== Inosine versus vehicle in mouse fetal liver erythroid progenitors: polar metabolites ==

Erythroid progenitor cells from embryonic day 14.5 mouse fetal liver were cultured for 48 hours with 100 µM inosine or vehicle. Inosine is a purine nucleoside. Purine nucleoside phosphorylase cleaves it to hypoxanthine, which can be salvaged into IMP and the other purine nucleotides without de novo synthesis.

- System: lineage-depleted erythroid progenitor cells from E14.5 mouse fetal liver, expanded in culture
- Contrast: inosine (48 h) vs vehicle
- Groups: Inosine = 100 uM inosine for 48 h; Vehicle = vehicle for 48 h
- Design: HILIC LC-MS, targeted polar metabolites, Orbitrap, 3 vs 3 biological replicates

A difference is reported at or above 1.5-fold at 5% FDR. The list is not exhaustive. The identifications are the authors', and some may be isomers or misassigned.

Of 73 compounds tested, 2 were higher and none lower in “Inosine” than in “Vehicle”.

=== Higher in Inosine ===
Hypoxanthine: 25x; Orotic acid: 2.8x.

Hypoxanthine rises about 25-fold, consistent with inosine being broken down inside or around the cells. Orotic acid, an intermediate of pyrimidine synthesis, is also higher. Otherwise the metabolite profile is little changed.